## Extracellular vesicle proteins from human iPSC-derived astrocytes after 7 days of TNFα and IL-1β versus unstimulated cells

Astrocytes derived from human induced pluripotent stem cells were cultured for 7 days with or without 10 ng/mL each of TNFα and IL-1β. Small extracellular vesicles were then pelleted from the medium by differential ultracentrifugation. Both cytokines signal through NF-κB and are central drivers of neuroinflammation, turning astrocytes reactive.

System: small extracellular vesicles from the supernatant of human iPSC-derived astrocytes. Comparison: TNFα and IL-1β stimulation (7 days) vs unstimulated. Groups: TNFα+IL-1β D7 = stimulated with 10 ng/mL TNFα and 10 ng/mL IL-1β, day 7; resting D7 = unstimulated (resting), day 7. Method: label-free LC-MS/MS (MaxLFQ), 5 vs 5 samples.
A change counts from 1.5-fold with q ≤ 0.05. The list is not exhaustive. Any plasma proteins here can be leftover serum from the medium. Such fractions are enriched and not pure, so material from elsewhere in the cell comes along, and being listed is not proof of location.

Of 2667 proteins compared, 28 were higher and 8 lower in “TNFα+IL-1β D7” than in “resting D7”.

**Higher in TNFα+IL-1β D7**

| gene | protein | fold change | replicates agreeing | q |
| --- | --- | --- | --- | --- |
| RIGI | Antiviral innate immune response receptor RIG-I | 98× | 5/5 | 0.02 |
| IFIT1 | Antiviral innate immune response effector IFIT1 | 71× | 5/5 | 0.02 |
| IFIT3 | Interferon-induced protein with tetratricopeptide repeats 3 | 46× | 5/5 | 0.03 |

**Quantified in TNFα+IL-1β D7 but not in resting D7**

| gene | protein name | replicates detected |
| --- | --- | --- |
| OAS2 | 2'-5'-oligoadenylate synthase 2 | 5/5 |
| CD38 | ADP-ribosyl cyclase/cyclic ADP-ribose hydrolase 1 | 5/5 |
| IFIT2 | Interferon-induced protein with tetratricopeptide repeats 2 | 5/5 |
| TYMP | Thymidine phosphorylase | 5/5 |
| TNFAIP2 | Tumor necrosis factor alpha-induced protein 2 | 5/5 |
| IL4I1 | L-amino-acid oxidase | 5/5 |
| TRAF1 | TNF receptor-associated factor 1 | 5/5 |
| OAS1 | 2'-5'-oligoadenylate synthase 1 | 5/5 |
| TNFAIP3 | Tumor necrosis factor alpha-induced protein 3 | 5/5 |
| CASP1 | Caspase-1 | 5/5 |
| GBP2 | Guanylate-binding protein 2 | 5/5 |
| CMPK2 | UMP-CMP kinase 2, mitochondrial | 5/5 |
| HMGB1/HMGB1P1 | High mobility group protein B1 | 4/5 |
| CD70 | CD70 antigen | 5/5 |
| RELB | Transcription factor RelB | 5/5 |
| RAB27B | Ras-related protein Rab-27B | 5/5 |
| CPM | Carboxypeptidase M | 5/5 |
| BTN3A1 | Butyrophilin subfamily 3 member A1 | 5/5 |
| JAK2 | Tyrosine-protein kinase JAK2 | 4/5 |
| MAMDC2 | MAM domain-containing protein 2 | 4/5 |
| EBI3 | Interleukin-27 subunit beta | 4/5 |
| LGALS9 | Galectin-9 | 4/5 |
| SAMD9 | Sterile alpha motif domain-containing protein 9 | 5/5 |
| PRKCD | Protein kinase C delta type | 4/5 |
| C3 | Complement C3 | 4/5 |

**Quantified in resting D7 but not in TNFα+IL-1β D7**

| gene name | protein name | replicates detected |
| --- | --- | --- |
| COL26A1 | Collagen alpha-1(XXVI) chain | 5/5 |
| ROR1 | Inactive tyrosine-protein kinase transmembrane receptor ROR1 | 5/5 |
| GDPD5 | Glycerophosphodiester phosphodiesterase domain-containing protein 5 | 4/5 |
| SEMA5B | Semaphorin-5B | 4/5 |
| FRZB | Secreted frizzled-related protein 3 | 4/5 |
| LEFTY2/LEFTY1 | Left-right determination factor 2 | 5/5 |
| PLEKHB2 | Pleckstrin homology domain-containing family B member 2 | 4/5 |
| FIBCD1 | Fibrinogen C domain-containing protein 1 | 5/5 |

The proteins gained in vesicles from stimulated cells include many interferon-induced antiviral factors, such as RIG-I, IFIT1, IFIT2, IFIT3, OAS1, OAS2, GBP2 and CMPK2, together with NF-κB targets such as TNFAIP2, TNFAIP3, TRAF1 and caspase-1. Proteins seen only in vesicles from resting cells include developmental signalling regulators such as FRZB, LEFTY and ROR1.